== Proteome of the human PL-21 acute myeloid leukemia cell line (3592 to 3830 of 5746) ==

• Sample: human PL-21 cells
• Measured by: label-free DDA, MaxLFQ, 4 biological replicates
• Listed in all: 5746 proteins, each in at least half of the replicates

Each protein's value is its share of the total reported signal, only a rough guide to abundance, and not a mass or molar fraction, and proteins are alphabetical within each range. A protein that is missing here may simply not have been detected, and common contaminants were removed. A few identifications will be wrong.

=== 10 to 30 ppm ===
{"Gene": "ACOT9", "Protein": "Acyl-coenzyme A thioesterase 9, mitochondrial"}
{"Gene": "ACTR10", "Protein": "Actin-related protein 10"}
{"Gene": "ADA2", "Protein": "Adenosine deaminase 2"}
{"Gene": "ADAM17", "Protein": "Disintegrin and metalloproteinase domain-containing protein 17"}
{"Gene": "AKT1", "Protein": "RAC-alpha serine/threonine-protein kinase"}
{"Gene": "AKT2", "Protein": "RAC-beta serine/threonine-protein kinase"}
{"Gene": "ALAD", "Protein": "Delta-aminolevulinic acid dehydratase"}
{"Gene": "ANAPC2", "Protein": "Anaphase-promoting complex subunit 2"}
{"Gene": "ANKS1A", "Protein": "Ankyrin repeat and SAM domain-containing protein 1A"}
{"Gene": "AP1S1", "Protein": "AP-1 complex subunit sigma-1A"}
{"Gene": "APOBEC3C", "Protein": "DNA dC->dU-editing enzyme APOBEC-3C"}
{"Gene": "ARFGAP3", "Protein": "ADP-ribosylation factor GTPase-activating protein 3"}
{"Gene": "ASCC1", "Protein": "Activating signal cointegrator 1 complex subunit 1"}
{"Gene": "ASMTL", "Protein": "Probable bifunctional dTTP/UTP pyrophosphatase/methyltransferase protein"}
{"Gene": "ATP2C1", "Protein": "Calcium-transporting ATPase type 2C member 1"}
{"Gene": "ATP6AP1", "Protein": "V-type proton ATPase subunit S1"}
{"Gene": "BCR", "Protein": "Breakpoint cluster region protein"}
{"Gene": "BLTP3B", "Protein": "Bridge-like lipid transfer protein family member 3B"}
{"Gene": "BMI1", "Protein": "Polycomb complex protein BMI-1"}
{"Gene": "BRD8", "Protein": "Bromodomain-containing protein 8"}
{"Gene": "BST2", "Protein": "Bone marrow stromal antigen 2"}
{"Gene": "C11orf54", "Protein": "Ester hydrolase C11orf54"}
{"Gene": "CAMK1", "Protein": "Calcium/calmodulin-dependent protein kinase type 1"}
{"Gene": "CASP8", "Protein": "Caspase-8"}
{"Gene": "CCDC134", "Protein": "Coiled-coil domain-containing protein 134"}
{"Gene": "CCNB1", "Protein": "G2/mitotic-specific cyclin-B1"}
{"Gene": "CD109", "Protein": "CD109 antigen"}
{"Gene": "CD151", "Protein": "CD151 antigen"}
{"Gene": "CD93", "Protein": "Complement component C1q receptor"}
{"Gene": "CDC34", "Protein": "Ubiquitin-conjugating enzyme E2 R1"}
{"Gene": "CDK9", "Protein": "Cyclin-dependent kinase 9"}
{"Gene": "CDKAL1", "Protein": "Threonylcarbamoyladenosine tRNA methylthiotransferase"}
{"Gene": "CEP131", "Protein": "Centrosomal protein of 131 kDa"}
{"Gene": "CEP55", "Protein": "Centrosomal protein of 55 kDa"}
{"Gene": "CEP85", "Protein": "Centrosomal protein of 85 kDa"}
{"Gene": "CERS6", "Protein": "Ceramide synthase 6"}
{"Gene": "CFAP20", "Protein": "Cilia- and flagella-associated protein 20"}
{"Gene": "CHEK2", "Protein": "Serine/threonine-protein kinase Chk2"}
{"Gene": "CNOT11", "Protein": "CCR4-NOT transcription complex subunit 11"}
{"Gene": "COG1", "Protein": "Conserved oligomeric Golgi complex subunit 1"}
{"Gene": "COMMD1", "Protein": "COMM domain-containing protein 1"}
{"Gene": "COQ5", "Protein": "2-methoxy-6-polyprenyl-1,4-benzoquinol methylase, mitochondrial"}
{"Gene": "CRELD2", "Protein": "Protein disulfide isomerase CRELD2"}
{"Gene": "CRLF3", "Protein": "Cytokine receptor-like factor 3"}
{"Gene": "CTPS2", "Protein": "CTP synthase 2"}
{"Gene": "CUSTOS", "Protein": "Protein CUSTOS"}
{"Gene": "DCP1B", "Protein": "mRNA-decapping enzyme 1B"}
{"Gene": "DCTN3", "Protein": "Dynactin subunit 3"}
{"Gene": "DCUN1D5", "Protein": "DCN1-like protein 5"}
{"Gene": "DENND10/DENND10P1", "Protein": "DENN domain-containing protein 10"}
{"Gene": "DERL1", "Protein": "Derlin-1"}
{"Gene": "DHRS7B", "Protein": "Dehydrogenase/reductase SDR family member 7B"}
{"Gene": "DLGAP4", "Protein": "Disks large-associated protein 4"}
{"Gene": "DMAP1", "Protein": "DNA methyltransferase 1-associated protein 1"}
{"Gene": "DNMBP", "Protein": "Dynamin-binding protein"}
{"Gene": "DPH5", "Protein": "Diphthine methyl ester synthase"}
{"Gene": "EEF2K", "Protein": "Eukaryotic elongation factor 2 kinase"}
{"Gene": "EGLN1", "Protein": "Egl nine homolog 1"}
{"Gene": "EMC3", "Protein": "ER membrane protein complex subunit 3"}
{"Gene": "EP400", "Protein": "E1A-binding protein p400"}
{"Gene": "ERAL1", "Protein": "GTPase Era, mitochondrial"}
{"Gene": "EVL", "Protein": "Ena/VASP-like protein"}
{"Gene": "FAM32A", "Protein": "Protein FAM32A"}
{"Gene": "FASTKD5", "Protein": "FAST kinase domain-containing protein 5, mitochondrial"}
{"Gene": "FBXO30", "Protein": "F-box only protein 30"}
{"Gene": "FGFR1OP2", "Protein": "FGFR1 oncogene partner 2"}
{"Gene": "GABPB1", "Protein": "GA-binding protein subunit beta-1"}
{"Gene": "GATB", "Protein": "Glutamyl-tRNA(Gln) amidotransferase subunit B, mitochondrial"}
{"Gene": "GCAT", "Protein": "2-amino-3-ketobutyrate coenzyme A ligase, mitochondrial"}
{"Gene": "GCOM1", "Protein": "DNA-directed RNA polymerase II subunit GRINL1A"}
{"Gene": "GFI1", "Protein": "Zinc finger protein Gfi-1"}
{"Gene": "GNAQ", "Protein": "Guanine nucleotide-binding protein G(q) subunit alpha"}
{"Gene": "GNE", "Protein": "Bifunctional UDP-N-acetylglucosamine 2-epimerase/N-acetylmannosamine kinase"}
{"Gene": "GOLGA5", "Protein": "Golgin subfamily A member 5"}
{"Gene": "GPAA1", "Protein": "GPI-anchor transamidase component GPAA1"}
{"Gene": "GPN1", "Protein": "GPN-loop GTPase 1"}
{"Gene": "GRAMD4", "Protein": "GRAM domain-containing protein 4"}
{"Gene": "GRK6", "Protein": "G protein-coupled receptor kinase 6"}
{"Gene": "HAUS1", "Protein": "HAUS augmin-like complex subunit 1"}
{"Gene": "HDAC6", "Protein": "Protein deacetylase HDAC6"}
{"Gene": "HELZ", "Protein": "Probable helicase with zinc finger domain"}
{"Gene": "HMCES", "Protein": "Abasic site processing protein HMCES"}
{"Gene": "HTRA2", "Protein": "Serine protease HTRA2, mitochondrial"}
{"Gene": "INTS2", "Protein": "Integrator complex subunit 2"}
{"Gene": "KCMF1", "Protein": "E3 ubiquitin-protein ligase KCMF1"}
{"Gene": "KGD4", "Protein": "Alpha-ketoglutarate dehydrogenase component 4"}
{"Gene": "KIAA2013", "Protein": "Uncharacterized protein KIAA2013"}
{"Gene": "KIF14", "Protein": "Kinesin-like protein KIF14"}
{"Gene": "KIF20A", "Protein": "Kinesin-like protein KIF20A"}
{"Gene": "KIFBP", "Protein": "KIF-binding protein"}
{"Gene": "L2HGDH", "Protein": "L-2-hydroxyglutarate dehydrogenase, mitochondrial"}
{"Gene": "LIPA", "Protein": "Lysosomal acid lipase/cholesteryl ester hydrolase"}
{"Gene": "LPP", "Protein": "Lipoma-preferred partner"}
{"Gene": "LRRC57", "Protein": "Leucine-rich repeat-containing protein 57"}
{"Gene": "LRWD1", "Protein": "Leucine-rich repeat and WD repeat-containing protein 1"}
{"Gene": "MARS2", "Protein": "Methionine--tRNA ligase, mitochondrial"}
{"Gene": "MCM3AP", "Protein": "Germinal-center associated nuclear protein"}
{"Gene": "MED12", "Protein": "Mediator of RNA polymerase II transcription subunit 12"}
{"Gene": "MED14", "Protein": "Mediator of RNA polymerase II transcription subunit 14"}
{"Gene": "MED16", "Protein": "Mediator of RNA polymerase II transcription subunit 16"}
{"Gene": "MED4", "Protein": "Mediator of RNA polymerase II transcription subunit 4"}
{"Gene": "METTL1", "Protein": "tRNA (guanine-N(7)-)-methyltransferase"}
{"Gene": "MIDEAS", "Protein": "Mitotic deacetylase-associated SANT domain protein"}
{"Gene": "MIER1", "Protein": "Mesoderm induction early response protein 1"}
{"Gene": "MKKS", "Protein": "Alternative protein MKKS"}
{"Gene": "MKLN1", "Protein": "Muskelin"}
{"Gene": "MNAT1", "Protein": "CDK-activating kinase assembly factor MAT1"}
{"Gene": "MPI", "Protein": "Mannose-6-phosphate isomerase"}
{"Gene": "MRM3", "Protein": "rRNA methyltransferase 3, mitochondrial"}
{"Gene": "MRPL18", "Protein": "Large ribosomal subunit protein uL18m"}
{"Gene": "MRPL42", "Protein": "Large ribosomal subunit protein mL42"}
{"Gene": "MRPL48", "Protein": "Large ribosomal subunit protein mL48"}
{"Gene": "MRPS28", "Protein": "Small ribosomal subunit protein bS1m"}
{"Gene": "MRRF", "Protein": "Ribosome-recycling factor, mitochondrial"}
{"Gene": "MT-CO3", "Protein": "Cytochrome c oxidase subunit 3"}
{"Gene": "MTIF3", "Protein": "Translation initiation factor IF-3, mitochondrial"}
{"Gene": "MTPAP", "Protein": "Poly(A) RNA polymerase, mitochondrial"}
{"Gene": "MYLK", "Protein": "Myosin light chain kinase, smooth muscle"}
{"Gene": "NACC1", "Protein": "Nucleus accumbens-associated protein 1"}
{"Gene": "NCEH1", "Protein": "Neutral cholesterol ester hydrolase 1"}
{"Gene": "NDUFB3", "Protein": "NADH dehydrogenase [ubiquinone] 1 beta subcomplex subunit 3"}
{"Gene": "NDUFB4", "Protein": "NADH dehydrogenase [ubiquinone] 1 beta subcomplex subunit 4"}
{"Gene": "NDUFS4", "Protein": "NADH dehydrogenase [ubiquinone] iron-sulfur protein 4, mitochondrial"}
{"Gene": "NDUFS5", "Protein": "NADH dehydrogenase [ubiquinone] iron-sulfur protein 5"}
{"Gene": "NOCT", "Protein": "Nocturnin"}
{"Gene": "NOP10", "Protein": "H/ACA ribonucleoprotein complex subunit 3"}
{"Gene": "NRBF2", "Protein": "Nuclear receptor-binding factor 2"}
{"Gene": "NSMCE2", "Protein": "E3 SUMO-protein ligase NSE2"}
{"Gene": "NSRP1", "Protein": "Nuclear speckle splicing regulatory protein 1"}
{"Gene": "NT5C3A", "Protein": "Cytosolic 5'-nucleotidase 3A"}
{"Gene": "NUB1", "Protein": "NEDD8 ultimate buster 1"}
{"Gene": "NUDT16", "Protein": "U8 snoRNA-decapping enzyme"}
{"Gene": "OBI1", "Protein": "ORC ubiquitin ligase 1"}
{"Gene": "ORC4", "Protein": "Origin recognition complex subunit 4"}
{"Gene": "OVCA2", "Protein": "Esterase OVCA2"}
{"Gene": "PARP14", "Protein": "Protein mono-ADP-ribosyltransferase PARP14"}
{"Gene": "PAXIP1", "Protein": "PAX-interacting protein 1"}
{"Gene": "PCYOX1", "Protein": "Prenylcysteine oxidase 1"}
{"Gene": "PDRG1", "Protein": "p53 and DNA damage-regulated protein 1"}
{"Gene": "PEX5", "Protein": "Peroxisomal targeting signal 1 receptor"}
{"Gene": "PHAX", "Protein": "Phosphorylated adapter RNA export protein"}
{"Gene": "PHF14", "Protein": "PHD finger protein 14"}
{"Gene": "PI4K2A", "Protein": "Phosphatidylinositol 4-kinase type 2-alpha"}
{"Gene": "PIK3C2A", "Protein": "Phosphatidylinositol 4-phosphate 3-kinase C2 domain-containing subunit alpha"}
{"Gene": "PIKFYVE", "Protein": "1-phosphatidylinositol 3-phosphate 5-kinase"}
{"Gene": "PLS3", "Protein": "Plastin-3"}
{"Gene": "POLR2G", "Protein": "DNA-directed RNA polymerase II subunit RPB7"}
{"Gene": "POLR3C", "Protein": "DNA-directed RNA polymerase III subunit RPC3"}
{"Gene": "POLR3D", "Protein": "DNA-directed RNA polymerase III subunit RPC4"}
{"Gene": "POU2F1", "Protein": "POU domain, class 2, transcription factor 1"}
{"Gene": "PPOX", "Protein": "Protoporphyrinogen oxidase"}
{"Gene": "PPP2R5C", "Protein": "Serine/threonine-protein phosphatase 2A 56 kDa regulatory subunit gamma isoform"}
{"Gene": "PRC1", "Protein": "Protein regulator of cytokinesis 1"}
{"Gene": "PRKACA", "Protein": "cAMP-dependent protein kinase catalytic subunit alpha"}
{"Gene": "PURA", "Protein": "Transcriptional activator protein Pur-alpha"}
{"Gene": "QRSL1", "Protein": "Glutamyl-tRNA(Gln) amidotransferase subunit A, mitochondrial"}
{"Gene": "RAB31", "Protein": "Ras-related protein Rab-31"}
{"Gene": "RAB8B", "Protein": "Ras-related protein Rab-8B"}
{"Gene": "RABGAP1L", "Protein": "Rab GTPase-activating protein 1-like"}
{"Gene": "RACGAP1", "Protein": "Rac GTPase-activating protein 1"}
{"Gene": "RALB", "Protein": "Ras-related protein Ral-B"}
{"Gene": "RALBP1", "Protein": "RalA-binding protein 1"}
{"Gene": "RALGAPB", "Protein": "Ral GTPase-activating protein subunit beta"}
{"Gene": "RASA1", "Protein": "Ras GTPase-activating protein 1"}
{"Gene": "RASA2", "Protein": "Ras GTPase-activating protein 2"}
{"Gene": "RBM7", "Protein": "RNA-binding protein 7"}
{"Gene": "RBMS1", "Protein": "RNA-binding motif, single-stranded-interacting protein 1"}
{"Gene": "RCC1L", "Protein": "RCC1-like G exchanging factor-like protein"}
{"Gene": "RCL1", "Protein": "RNA 3'-terminal phosphate cyclase-like protein"}
{"Gene": "REEP4", "Protein": "Receptor expression-enhancing protein 4"}
{"Gene": "REEP6", "Protein": "Receptor expression-enhancing protein 6"}
{"Gene": "RFK", "Protein": "Riboflavin kinase"}
{"Gene": "RFX1", "Protein": "MHC class II regulatory factor RFX1"}
{"Gene": "RGS19", "Protein": "Regulator of G-protein signaling 19"}
{"Gene": "RING1", "Protein": "E3 ubiquitin-protein ligase RING1"}
{"Gene": "RMDN3", "Protein": "Regulator of microtubule dynamics protein 3"}
{"Gene": "RNASE6", "Protein": "Ribonuclease K6"}
{"Gene": "RPP40", "Protein": "Ribonuclease P protein subunit p40"}
{"Gene": "RPS6KB1", "Protein": "Ribosomal protein S6 kinase beta-1"}
{"Gene": "SAMD1", "Protein": "Sterile alpha motif domain-containing protein 1"}
{"Gene": "SAMSN1", "Protein": "SAM domain-containing protein SAMSN-1"}
{"Gene": "SCARB1", "Protein": "Scavenger receptor class B member 1"}
{"Gene": "SCYL2", "Protein": "SCY1-like protein 2"}
{"Gene": "SELENOF", "Protein": "Selenoprotein F"}
{"Gene": "SERINC1", "Protein": "Serine incorporator 1"}
{"Gene": "SETD2", "Protein": "Histone-lysine N-methyltransferase SETD2"}
{"Gene": "SFT2D2", "Protein": "Vesicle transport protein SFT2B"}
{"Gene": "SFXN4", "Protein": "Sideroflexin-4"}
{"Gene": "SH3GLB2", "Protein": "Endophilin-B2"}
{"Gene": "SHPRH", "Protein": "E3 ubiquitin-protein ligase SHPRH"}
{"Gene": "SLC25A4", "Protein": "ADP/ATP translocase 1"}
{"Gene": "SLC43A3", "Protein": "Equilibrative nucleobase transporter 1"}
{"Gene": "SLX9", "Protein": "Ribosome biogenesis protein SLX9 homolog"}
{"Gene": "SP3", "Protein": "Transcription factor Sp3"}
{"Gene": "SPAST", "Protein": "Spastin"}
{"Gene": "SPOUT1", "Protein": "28S rRNA (uridine-N(3))-methyltransferase"}
{"Gene": "SRBD1", "Protein": "S1 RNA-binding domain-containing protein 1"}
{"Gene": "STAT2", "Protein": "Signal transducer and activator of transcription 2"}
{"Gene": "STAT6", "Protein": "Signal transducer and activator of transcription 6"}
{"Gene": "STRIP1", "Protein": "Striatin-interacting protein 1"}
{"Gene": "STRN4", "Protein": "Striatin-4"}
{"Gene": "STX18", "Protein": "Syntaxin-18"}
{"Gene": "SYNRG", "Protein": "Synergin gamma"}
{"Gene": "TAF6L", "Protein": "TAF6-like RNA polymerase II p300/CBP-associated factor-associated factor 65 kDa subunit 6L"}
{"Gene": "TBC1D22A", "Protein": "TBC1 domain family member 22A"}
{"Gene": "TBCC", "Protein": "Tubulin-specific chaperone C"}
{"Gene": "TEX30", "Protein": "Testis-expressed protein 30"}
{"Gene": "TIMM17B", "Protein": "Mitochondrial import inner membrane translocase subunit Tim17-B"}
{"Gene": "TIMM23/TIMM23B", "Protein": "Mitochondrial import inner membrane translocase subunit Tim23"}
{"Gene": "TM7SF3", "Protein": "Transmembrane 7 superfamily member 3"}
{"Gene": "TMF1", "Protein": "TATA element modulatory factor"}
{"Gene": "TNFAIP2", "Protein": "Tumor necrosis factor alpha-induced protein 2"}
{"Gene": "TOX4", "Protein": "TOX high mobility group box family member 4"}
{"Gene": "TRAFD1", "Protein": "TRAF-type zinc finger domain-containing protein 1"}
{"Gene": "TRAPPC12", "Protein": "Trafficking protein particle complex subunit 12"}
{"Gene": "TTI2", "Protein": "TELO2-interacting protein 2"}
{"Gene": "TYMP", "Protein": "Thymidine phosphorylase"}
{"Gene": "UBE2G1", "Protein": "Ubiquitin-conjugating enzyme E2 G1"}
{"Gene": "UBE2G2", "Protein": "Ubiquitin-conjugating enzyme E2 G2"}
{"Gene": "UBR1", "Protein": "E3 ubiquitin-protein ligase UBR1"}
{"Gene": "UNCX", "Protein": "Homeobox protein unc-4 homolog"}
{"Gene": "USF1", "Protein": "Upstream stimulatory factor 1"}
{"Gene": "USP3", "Protein": "Ubiquitin carboxyl-terminal hydrolase 3"}
{"Gene": "VARS2", "Protein": "Valine--tRNA ligase, mitochondrial"}
{"Gene": "VAV3", "Protein": "Guanine nucleotide exchange factor VAV3"}
{"Gene": "VKORC1L1", "Protein": "Vitamin K epoxide reductase complex subunit 1-like protein 1"}
{"Gene": "VPS39", "Protein": "Vam6/Vps39-like protein"}
{"Gene": "VPS53", "Protein": "Vacuolar protein sorting-associated protein 53 homolog"}
{"Gene": "VPS72", "Protein": "Vacuolar protein sorting-associated protein 72 homolog"}
{"Gene": "WARS2", "Protein": "Tryptophan--tRNA ligase, mitochondrial"}
{"Gene": "WASH3P/WASH2P/WASHC1", "Protein": "Putative WAS protein family homolog 3"}
{"Gene": "WDR48", "Protein": "WD repeat-containing protein 48"}
{"Gene": "ZFAND6", "Protein": "AN1-type zinc finger protein 6"}
{"Gene": "ZFP91", "Protein": "E3 ubiquitin-protein ligase ZFP91"}
{"Gene": "ZNF22", "Protein": "Zinc finger protein 22"}
{"Gene": "ZNF281", "Protein": "Zinc finger protein 281"}
{"Gene": "ZNF787", "Protein": "Zinc finger protein 787"}
{"Gene": "ZNF830", "Protein": "Zinc finger protein 830"}
{"Gene": "ZWINT", "Protein": "Outer kinetochore KNL1 complex subunit ZWINT"}